# Escherichia coli folX (Dihydroneopterin triphosphate 2'-epimerase)

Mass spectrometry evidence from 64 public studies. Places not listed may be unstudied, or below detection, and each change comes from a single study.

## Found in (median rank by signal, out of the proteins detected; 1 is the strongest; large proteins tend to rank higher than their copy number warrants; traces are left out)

- cultured cells (Escherichia coli with Escherichia virus T7)	#640 of 2700 (1 study)
- cultured cells	#650 of 1700 (54 studies, middle half 460 to 900)
- cultured cells (Escherichia coli with Escherichia phage hildybeyeler)	#960 of 2400 (1 study)
- biofilm	#1000 of 2100 (2 studies, 980 to 1100)
- cultured cells (Escherichia coli with Piromyces finnis)	#920 of 1600 (1 study)
- cultured cells (Escherichia coli with Eggerthella lenta)	#870 of 1300 (1 study)

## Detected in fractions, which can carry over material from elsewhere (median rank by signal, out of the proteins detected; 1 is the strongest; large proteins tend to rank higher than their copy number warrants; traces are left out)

- cultured cells, insoluble fraction	#400 of 2100 (1 study)
- cultured cells, soluble fraction	#530 of 2100 (1 study)

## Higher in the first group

- aerobic vs anaerobic growth, wild type [uropathogenic Escherichia coli CFT073 cells grown in MOPS glucose minimal medium]: 4.7-fold (n=3)
- aerobic vs anaerobic growth, wild type [Escherichia coli K-12 MG1655 cells grown in MOPS glucose minimal medium]: 4.3-fold (n=3)
- 90 min outgrowth vs stationary phase (0 min) [Escherichia coli K-12 cells growing in LB]: 2.6-fold (n=2)
- hfq deletion vs wild type [Escherichia coli K-12 MG1655 cells grown in Gutnick minimal medium and nitrogen-starved for 24 h]: 1.8-fold (n=3)
- 2,2'-dipyridyl (iron chelation) vs no chelator, in tusA deletion [Escherichia coli BW25113 cells grown anaerobically in LB with nitrate]: 1.5-fold (n=3)
- evolved K4Me2 vs K4e parental strain, during mevalonate production [engineered formatotrophic Escherichia coli K4 strains carrying the mevalonate pathway plasmid]: 2.3-fold (n=4)
- evolved K4Me1 vs K4e parental strain [engineered formatotrophic Escherichia coli K4 strains]: 2.7-fold (n=3)
- evolved K4Me2 vs K4e parental strain [engineered formatotrophic Escherichia coli K4 strains]: 3.6-fold (n=3)

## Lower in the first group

- periplasmic hGH production (PhoA signal peptide) vs empty vector [Escherichia coli W3110 Δrha cells carrying a rhamnose-inducible expression vector, grown in LB]: 1.9-fold (n=3)
- miaA deletion vs wild type [extraintestinal pathogenic Escherichia coli strain UTI89 grown in LB to mid-log phase]: 1.5-fold (n=3)
- early stationary phase vs exponential phase [Escherichia coli K-12 DH5α cells grown in M9LB medium]: 1.3-fold (n=3)
- sdsR deletion vs wild type [Escherichia coli K-12 MG1655 cells grown in Gutnick minimal medium and nitrogen-starved for 24 h]: 1.4-fold (n=3)

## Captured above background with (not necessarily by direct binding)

- PL5 probe enrichment vs DMSO [probe-labelled proteins enriched from live Escherichia coli K12 ΔpdxJ cells]: 4.9-fold (n=3)
- PL7 probe enrichment vs DMSO [probe-labelled proteins enriched from live Escherichia coli K12 ΔpdxJ cells]: 7-fold (n=3)
- PL8 probe enrichment vs DMSO [probe-labelled proteins enriched from live Escherichia coli K12 ΔpdxJ cells]: 9.8-fold (n=3)
- PL10 probe enrichment vs DMSO [probe-labelled proteins enriched from live Escherichia coli K12 ΔpdxJ cells]: 2.5-fold (n=3)
- DXPS-ABP 1 adduct pull-down vs biotin control [pull-downs from Escherichia coli MG1655 lysate with immobilized DXPS-ABP 1 adducts]: 2.5-fold (n=3, technical repeats)